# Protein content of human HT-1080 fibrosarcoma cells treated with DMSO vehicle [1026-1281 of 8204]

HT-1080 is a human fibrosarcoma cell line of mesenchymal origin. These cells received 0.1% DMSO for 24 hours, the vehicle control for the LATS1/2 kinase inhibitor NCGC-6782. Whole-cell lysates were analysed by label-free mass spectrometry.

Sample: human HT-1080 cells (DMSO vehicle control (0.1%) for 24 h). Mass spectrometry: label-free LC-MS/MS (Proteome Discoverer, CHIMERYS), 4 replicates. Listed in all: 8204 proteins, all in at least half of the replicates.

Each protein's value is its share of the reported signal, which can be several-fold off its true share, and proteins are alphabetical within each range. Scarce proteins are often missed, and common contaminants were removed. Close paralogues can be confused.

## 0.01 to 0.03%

| gene | protein id | protein |
| --- | --- | --- |
| ABHD10 | Q9NUJ1 | Palmitoyl-protein thioesterase ABHD10, mitochondrial |
| ACACA | Q13085 | Acetyl-CoA carboxylase 1 |
| ACOT9 | Q9Y305 | Acyl-coenzyme A thioesterase 9, mitochondrial |
| ACOX1 | Q15067 | Peroxisomal acyl-coenzyme A oxidase 1 |
| ADSL | P30566 | Adenylosuccinate lyase |
| AFDN | P55196 | Afadin |
| AGK | Q53H12 | Acylglycerol kinase, mitochondrial |
| AIMP2 | Q13155 | Aminoacyl tRNA synthase complex-interacting multifunctional protein 2 |
| AMPD2 | Q01433 | AMP deaminase 2 |
| ANXA4 | P09525 | Annexin A4 |
| APEH | P13798 | Acylamino-acid-releasing enzyme |
| ARHGAP1 | Q07960 | Rho GTPase-activating protein 1 |
| ARHGEF1 | Q92888 | Rho guanine nucleotide exchange factor 1 |
| ARID1A | O14497 | AT-rich interactive domain-containing protein 1A |
| ATP13A1 | Q9HD20 | Endoplasmic reticulum transmembrane helix translocase |
| ATP2C1 | P98194 | Calcium-transporting ATPase type 2C member 1 |
| ATP6V1C1 | P21283 | V-type proton ATPase subunit C 1 |
| BASP1 | P80723 | Brain acid soluble protein 1 |
| BAX | Q07812 | Apoptosis regulator BAX |
| BMS1 | Q14692 | Ribosome biogenesis protein BMS1 homolog |
| BOD1L1 | Q8NFC6 | Biorientation of chromosomes in cell division protein 1-like 1 |
| BOLA2 | Q9H3K6 | BolA-like protein 2 |
| BRIX1 | Q8TDN6 | Ribosome biogenesis protein BRX1 homolog |
| C9orf78 | Q9NZ63 | Splicing factor C9orf78 |
| CAPNS1 | P04632 | Calpain small subunit 1 |
| CAPZA2 | P47755 | F-actin-capping protein subunit alpha-2 |
| CBX5 | P45973 | Chromobox protein homolog 5 |
| CCDC47 | Q96A33 | PAT complex subunit CCDC47 |
| CD59 | P13987 | CD59 glycoprotein |
| CEP170 | Q5SW79 | Centrosomal protein of 170 kDa |
| CHCHD3 | Q9NX63 | MICOS complex subunit MIC19 |
| CIP2A | Q8TCG1 | Protein CIP2A |
| CLINT1 | Q14677 | Clathrin interactor 1 |
| CLNS1A | P54105 | Methylosome subunit pICln |
| CNDP2 | Q96KP4 | Cytosolic non-specific dipeptidase |
| COPE | O14579 | Coatomer subunit epsilon |
| COPS2 | P61201 | COP9 signalosome complex subunit 2 |
| CPSF1 | Q10570 | Cleavage and polyadenylation specificity factor subunit 1 |
| CPSF3 | Q9UKF6 | Cleavage and polyadenylation specificity factor subunit 3 |
| CRNKL1 | Q9BZJ0 | Crooked neck-like protein 1 |
| CUL2 | Q13617 | Cullin-2 |
| CUL3 | Q13618 | Cullin-3 |
| CYRIB | Q9NUQ9 | CYFIP-related Rac1 interactor B |
| DAP3 | P51398 | Small ribosomal subunit protein mS29 |
| DCTN2 | Q13561 | Dynactin subunit 2 |
| DDX24 | Q9GZR7 | ATP-dependent RNA helicase DDX24 |
| DDX39A | O00148 | ATP-dependent RNA helicase DDX39A |
| DDX54 | Q8TDD1 | ATP-dependent RNA helicase DDX54 |
| DECR2 | Q9NUI1 | Peroxisomal 2,4-dienoyl-CoA reductase [(3E)-enoyl-CoA-producing] |
| DIDO1 | Q9BTC0 | Death-inducer obliterator 1 |
| DNAJB1 | P25685 | DnaJ homolog subfamily B member 1 |
| DNTTIP2 | Q5QJE6 | Deoxynucleotidyltransferase terminal-interacting protein 2 |
| DOCK7 | Q96N67 | Dedicator of cytokinesis protein 7 |
| DPM1 | O60762 | Dolichol-phosphate mannosyltransferase subunit 1 |
| EEF1E1 | O43324 | Eukaryotic translation elongation factor 1 epsilon-1 |
| EGFR | P00533 | Epidermal growth factor receptor |
| EIF2AK2 | P19525 | Interferon-induced, double-stranded RNA-activated protein kinase |
| EIF2B1 | Q14232 | Translation initiation factor eIF2B subunit alpha |
| EIF4E | P06730 | Eukaryotic translation initiation factor 4E |
| EIF4H | Q15056 | Eukaryotic translation initiation factor 4H |
| ELAC2 | Q9BQ52 | Zinc phosphodiesterase ELAC protein 2 |
| EMG1 | Q92979 | Ribosomal RNA small subunit methyltransferase NEP1 |
| ERAP2 | Q6P179 | Endoplasmic reticulum aminopeptidase 2 |
| ERLIN2 | O94905 | Erlin-2 |
| FAR1 | Q8WVX9 | Fatty acyl-CoA reductase 1 |
| FDFT1 | P37268 | Squalene synthase |
| FDPS | P14324 | Farnesyl pyrophosphate synthase |
| FERMT2 | Q96AC1 | Fermitin family homolog 2 |
| FHOD1 | Q9Y613 | FH1/FH2 domain-containing protein 1 |
| FMNL1 | O95466 | Formin-like protein 1 |
| G3BP2 | Q9UN86 | Ras GTPase-activating protein-binding protein 2 |
| GALNT7 | Q86SF2 | N-acetylgalactosaminyltransferase 7 |
| GBE1 | Q04446 | 1,4-alpha-glucan-branching enzyme |
| GBF1 | Q92538 | Golgi-specific brefeldin A-resistance guanine nucleotide exchange factor 1 |
| GET3 | O43681 | ATPase GET3 |
| GFPT1 | Q06210 | Glutamine--fructose-6-phosphate aminotransferase [isomerizing] 1 |
| GNAI3 | P08754 | Guanine nucleotide-binding protein G(i) subunit alpha-3 |
| GNB1 | P62873 | Guanine nucleotide-binding protein G(I)/G(S)/G(T) subunit beta-1 |
| GNS | P15586 | N-acetylglucosamine-6-sulfatase |
| GPAT3 | Q53EU6 | Glycerol-3-phosphate acyltransferase 3 |
| GTF3C1 | Q12789 | General transcription factor 3C polypeptide 1 |
| H2AC18 | Q6FI13 | Histone H2A type 2-A |
| HEXA | P06865 | Beta-hexosaminidase subunit alpha |
| HINT1 | P49773 | Adenosine 5'-monophosphoramidase HINT1 |
| HNRNPH2 | P55795 | Heterogeneous nuclear ribonucleoprotein H2 |
| HPCAL1 | P37235 | Hippocalcin-like protein 1 |
| HPRT1 | P00492 | Hypoxanthine-guanine phosphoribosyltransferase |
| IDE | P14735 | Insulin-degrading enzyme |
| IDH3B | O43837 | Isocitrate dehydrogenase [NAD] subunit beta, mitochondrial |
| IGF2BP3 | O00425 | Insulin-like growth factor 2 mRNA-binding protein 3 |
| INTS1 | Q8N201 | Integrator complex subunit 1 |
| IQGAP3 | Q86VI3 | Ras GTPase-activating-like protein IQGAP3 |
| ITGB5 | P18084 | Integrin beta-5 |
| KLC1 | Q07866 | Kinesin light chain 1 |
| KPNA4 | O00629 | Importin subunit alpha-3 |
| KRR1 | Q13601 | KRR1 small subunit processome component homolog |
| LACTB | P83111 | Serine beta-lactamase-like protein LACTB, mitochondrial |
| LARP4 | Q71RC2 | La-related protein 4 |
| LARP7 | Q4G0J3 | La-related protein 7 |
| LAS1L | Q9Y4W2 | Ribosomal biogenesis protein LAS1L |
| LOXL2 | Q9Y4K0 | Lysyl oxidase homolog 2 |
| LUC7L2 | Q9Y383 | Putative RNA-binding protein Luc7-like 2 |
| MAN2A1 | Q16706 | Alpha-mannosidase 2 |
| MANF | P55145 | Mesencephalic astrocyte-derived neurotrophic factor |
| MAPK1 | P28482 | Mitogen-activated protein kinase 1 |
| MDC1 | Q14676 | Mediator of DNA damage checkpoint protein 1 |
| MIA3 | Q5JRA6 | Transport and Golgi organization protein 1 homolog |
| MT-CO2 | P00403 | Cytochrome c oxidase subunit 2 |
| MTA1 | Q13330 | Metastasis-associated protein MTA1 |
| MYO18A | Q92614 | Unconventional myosin-XVIIIa |
| MYO6 | Q9UM54 | Unconventional myosin-VI |
| NAA50 | Q9GZZ1 | N-alpha-acetyltransferase 50 |
| NDUFB10 | O96000 | NADH dehydrogenase [ubiquinone] 1 beta subcomplex subunit 10 |
| NDUFS2 | O75306 | NADH dehydrogenase [ubiquinone] iron-sulfur protein 2, mitochondrial |
| NKRF | O15226 | NF-kappa-B-repressing factor |
| NLGN2 | Q8NFZ4 | Neuroligin-2 |
| NMD3 | Q96D46 | 60S ribosomal export protein NMD3 |
| NOC3L | Q8WTT2 | Nucleolar complex protein 3 homolog |
| NOL11 | Q9H8H0 | Nucleolar protein 11 |
| NOLC1 | Q14978 | Nucleolar and coiled-body phosphoprotein 1 |
| NUDCD1 | Q96RS6 | NudC domain-containing protein 1 |
| NUDT5 | Q9UKK9 | ADP-sugar pyrophosphatase |
| NUP188 | Q5SRE5 | Nucleoporin NUP188 |
| NUP50 | Q9UKX7 | Nuclear pore complex protein Nup50 |
| NUP54 | Q7Z3B4 | Nucleoporin p54 |
| NXF1 | Q9UBU9 | Nuclear RNA export factor 1 |
| OGDH | Q02218 | 2-oxoglutarate dehydrogenase complex component E1 |
| OGT | O15294 | UDP-N-acetylglucosamine--peptide N-acetylglucosaminyltransferase 110 kDa subunit |
| OTUB1 | Q96FW1 | Ubiquitin thioesterase OTUB1 |
| PABPN1 | Q86U42 | Polyadenylate-binding protein 2 |
| PAFAH1B1 | P43034 | Platelet-activating factor acetylhydrolase IB subunit beta |
| PAGE5 | Q96GU1 | P antigen family member 5 |
| PBK | Q96KB5 | Lymphokine-activated killer T-cell-originated protein kinase |
| PBRM1 | Q86U86 | Protein polybromo-1 |
| PDCD4 | Q53EL6 | Programmed cell death protein 4 |
| PDCD6 | O75340 | Programmed cell death protein 6 |
| PDLIM5 | Q96HC4 | PDZ and LIM domain protein 5 |
| PFKM | P08237 | ATP-dependent 6-phosphofructokinase, muscle type |
| PGLS | O95336 | 6-phosphogluconolactonase |
| POLDIP2 | Q9Y2S7 | Polymerase delta-interacting protein 2 |
| POLR1C | O15160 | DNA-directed RNA polymerases I and III subunit RPAC1 |
| POP1 | Q99575 | Ribonucleases P/MRP protein subunit POP1 |
| POR | P16435 | NADPH--cytochrome P450 reductase |
| PPID | Q08752 | Peptidyl-prolyl cis-trans isomerase D |
| PPIF | P30405 | Peptidyl-prolyl cis-trans isomerase F, mitochondrial |
| PPIH | O43447 | Peptidyl-prolyl cis-trans isomerase H |
| PPP1R9A | Q9ULJ8 | Neurabin-1 |
| PREP | P48147 | Prolyl endopeptidase |
| PRKAR1A | P10644 | cAMP-dependent protein kinase type I-alpha regulatory subunit |
| PRP4K | Q13523 | Serine/threonine-protein kinase PRP4 homolog |
| PRPF39 | Q86UA1 | Pre-mRNA-processing factor 39 |
| PSMA2 | P25787 | Proteasome subunit alpha type-2 |
| PSMB1 | P20618 | Proteasome subunit beta type-1 |
| PSMB5 | P28074 | Proteasome subunit beta type-5 |
| PSMD4 | P55036 | 26S proteasome non-ATPase regulatory subunit 4 |
| PTPN14 | Q15678 | Tyrosine-protein phosphatase non-receptor type 14 |
| PUM3 | Q15397 | Pumilio homolog 3 |
| PWP2 | Q15269 | Periodic tryptophan protein 2 homolog |
| RAB18 | Q9NP72 | Ras-related protein Rab-18 |
| RAB2A | P61019 | Ras-related protein Rab-2A |
| RAC1 | P63000 | Ras-related C3 botulinum toxin substrate 1 |
| RAD23B | P54727 | UV excision repair protein RAD23 homolog B |
| RANBP1 | P43487 | Ran-specific GTPase-activating protein |
| RASA1 | P20936 | Ras GTPase-activating protein 1 |
| RBM17 | Q96I25 | Splicing factor 45 |
| RBM8A | Q9Y5S9 | RNA-binding protein 8A |
| RFC2 | P35250 | Replication factor C subunit 2 |
| RFC3 | P40938 | Replication factor C subunit 3 |
| RFC4 | P35249 | Replication factor C subunit 4 |
| RFC5 | P40937 | Replication factor C subunit 5 |
| RHOT2 | Q8IXI1 | Mitochondrial Rho GTPase 2 |
| RNF20 | Q5VTR2 | E3 ubiquitin-protein ligase BRE1A |
| RNMT | O43148 | mRNA cap guanine-N(7) methyltransferase |
| RNPEP | Q9H4A4 | Aminopeptidase B |
| ROCK2 | O75116 | Rho-associated protein kinase 2 |
| RPA1 | P27694 | Replication protein A 70 kDa DNA-binding subunit |
| RPL29 | P47914 | Large ribosomal subunit protein eL29 |
| RPS23 | P62266 | Small ribosomal subunit protein uS12 |
| RRP1B | Q14684 | Ribosomal RNA processing protein 1 homolog B |
| SAFB | Q15424 | Scaffold attachment factor B1 |
| SAMM50 | Q9Y512 | Sorting and assembly machinery component 50 homolog |
| SARS1 | P49591 | Serine--tRNA ligase, cytoplasmic |
| SBDS | Q9Y3A5 | Ribosome maturation protein SBDS |
| SCAMP3 | O14828 | Secretory carrier-associated membrane protein 3 |
| SCD | O00767 | Stearoyl-CoA desaturase |
| SCRN1 | Q12765 | Secernin-1 |
| SDHB | P21912 | Succinate dehydrogenase [ubiquinone] iron-sulfur subunit, mitochondrial |
| SEC11A | P67812 | Signal peptidase complex catalytic subunit SEC11A |
| SEC23A | Q15436 | Protein transport protein Sec23A |
| SEC23IP | Q9Y6Y8 | SEC23-interacting protein |
| SERPINB6 | P35237 | Serpin B6 |
| SF3B6 | Q9Y3B4 | Splicing factor 3B subunit 6 |
| SFXN3 | Q9BWM7 | Sideroflexin-3 |
| SH3KBP1 | Q96B97 | SH3 domain-containing kinase-binding protein 1 |
| SIN3A | Q96ST3 | Paired amphipathic helix protein Sin3a |
| SLC16A1 | P53985 | Monocarboxylate transporter 1 |
| SLC7A5 | Q01650 | Large neutral amino acids transporter small subunit 1 |
| SLK | Q9H2G2 | STE20-like serine/threonine-protein kinase |
| SMARCC1 | Q92922 | SWI/SNF complex subunit SMARCC1 |
| SNRNP40 | Q96DI7 | U5 small nuclear ribonucleoprotein 40 kDa protein |
| SNU13 | P55769 | NHP2-like protein 1 |
| SNW1 | Q13573 | SNW domain-containing protein 1 |
| SORD | Q00796 | Sorbitol dehydrogenase |
| SPAG9 | O60271 | C-Jun-amino-terminal kinase-interacting protein 4 |
| SPARC | P09486 | SPARC |
| SQSTM1 | Q13501 | Sequestosome-1 |
| SRP14 | P37108 | Signal recognition particle 14 kDa protein |
| SRP9 | P49458 | Signal recognition particle 9 kDa protein |
| SRSF2 | Q01130 | Serine/arginine-rich splicing factor 2 |
| SRSF5 | Q13243 | Serine/arginine-rich splicing factor 5 |
| SRSF6 | Q13247 | Serine/arginine-rich splicing factor 6 |
| SSR4 | P51571 | Translocon-associated protein subunit delta |
| STAU1 | O95793 | Double-stranded RNA-binding protein Staufen homolog 1 |
| STT3B | Q8TCJ2 | Dolichyl-diphosphooligosaccharide--protein glycosyltransferase subunit STT3B |
| SUN1 | O94901 | SUN domain-containing protein 1 |
| SUN2 | Q9UH99 | SUN domain-containing protein 2 |
| SUPT5H | O00267 | Transcription elongation factor SPT5 |
| TARDBP | Q13148 | TAR DNA-binding protein 43 |
| TBRG4 | Q969Z0 | FAST kinase domain-containing protein 4 |
| TES | Q9UGI8 | Testin |
| TEX10 | Q9NXF1 | Testis-expressed protein 10 |
| TFAM | Q00059 | Transcription factor A, mitochondrial |
| THOC2 | Q8NI27 | THO complex subunit 2 |
| TM9SF2 | Q99805 | Transmembrane 9 superfamily member 2 |
| TMEM109 | Q9BVC6 | Voltage-gated monoatomic cation channel TMEM109 |
| TOR1AIP1 | Q5JTV8 | Torsin-1A-interacting protein 1 |
| TOR1AIP2 | Q8NFQ8 | Torsin-1A-interacting protein 2 |
| TRIP11 | Q15643 | Thyroid receptor-interacting protein 11 |
| TRIP12 | Q14669 | E3 ubiquitin-protein ligase TRIP12 |
| TRIP13 | Q15645 | Pachytene checkpoint protein 2 homolog |
| TRPV2 | Q9Y5S1 | Transient receptor potential cation channel subfamily V member 2 |
| TRRAP | Q9Y4A5 | Transformation/transcription domain-associated protein |
| TSFM | P43897 | Elongation factor Ts, mitochondrial |
| TSN | Q15631 | Translin |
| TSR1 | Q2NL82 | Pre-rRNA-processing protein TSR1 homolog |
| TUBA1C | Q9BQE3 | Tubulin alpha-1C chain |
| TUBA3D | P0DPH8 | Tubulin alpha-3D chain |
| TXNDC12 | O95881 | Thioredoxin domain-containing protein 12 |
| U2AF1 | Q01081 | Splicing factor U2AF 35 kDa subunit |
| UBE2I | P63279 | SUMO-conjugating enzyme UBC9 |
| UCHL5 | Q9Y5K5 | Ubiquitin carboxyl-terminal hydrolase isozyme L5 |
| UHRF1 | Q96T88 | E3 ubiquitin-protein ligase UHRF1 |
| UNC45A | Q9H3U1 | Protein unc-45 homolog A |
| UQCRFS1 | P47985 | Cytochrome b-c1 complex subunit Rieske, mitochondrial |
| USP10 | Q14694 | Ubiquitin carboxyl-terminal hydrolase 10 |
| UTP15 | Q8TED0 | U3 small nucleolar RNA-associated protein 15 homolog |
| VPS26A | O75436 | Vacuolar protein sorting-associated protein 26A |
| WARS1 | P23381 | Tryptophan--tRNA ligase, cytoplasmic |
| WDR77 | Q9BQA1 | Methylosome protein WDR77 |
| XAB2 | Q9HCS7 | Pre-mRNA-splicing factor SYF1 |
| XPO5 | Q9HAV4 | Exportin-5 |
| YBX3 | P16989 | Y-box-binding protein 3 |
| YLPM1 | P49750 | YLP motif-containing protein 1 |
| ZC3H15 | Q8WU90 | Zinc finger CCCH domain-containing protein 15 |
| ZMPSTE24 | O75844 | CAAX prenyl protease 1 homolog |
| ZW10 | O43264 | Centromere/kinetochore protein zw10 homolog |